Tropomyosin 4b (tpm4b) in Danio rerio

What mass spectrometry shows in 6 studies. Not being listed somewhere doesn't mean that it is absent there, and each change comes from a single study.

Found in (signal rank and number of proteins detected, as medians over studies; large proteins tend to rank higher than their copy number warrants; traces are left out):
- atrium — rank 910 of 5300 (1 study)
- ventricle — rank 1100 of 5000 (1 study)
- PAC2 cells — rank 1300 of 6400 (1 study)
- sperm — rank 2300 of 4700 (1 study)
- larva — rank 2600 of 6000 (1 study)
- embryo — rank 2600 of 3800 (1 study)
- larval trunk — rank 3300 of 5700 (1 study)

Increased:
- day 28 (late stationary phase) vs day 4 (early exponential phase), in zebrafish PAC2 embryonic cell line cultured cells: 1.6-fold (n=3)